== Homo sapiens SLC52A3 (Solute carrier family 52, riboflavin transporter, member 3) [Q9NQ40] ==

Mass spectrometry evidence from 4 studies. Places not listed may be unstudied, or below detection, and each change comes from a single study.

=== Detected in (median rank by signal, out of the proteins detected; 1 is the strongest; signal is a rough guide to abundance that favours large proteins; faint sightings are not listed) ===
• sperm; no. 4100 of 6800 (2 studies, 2400 to 5700)

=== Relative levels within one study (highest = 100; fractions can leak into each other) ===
• HCC70 cells 100, HCC1937 cells 33, HCC1569 cells 13, SK-BR-3 cells 11, down to BT-549 cells 7
• T47D cells 100, HCC1143 cells 75, BT-20 cells 64, HCC38 cells 56, down to MCF7 cells 17

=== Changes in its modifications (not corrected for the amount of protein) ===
• S251 phosphorylation (Q9NQ40): 10% serum (10 min) vs untreated, in human DLD-1 cells: 4.8x lower (n=4)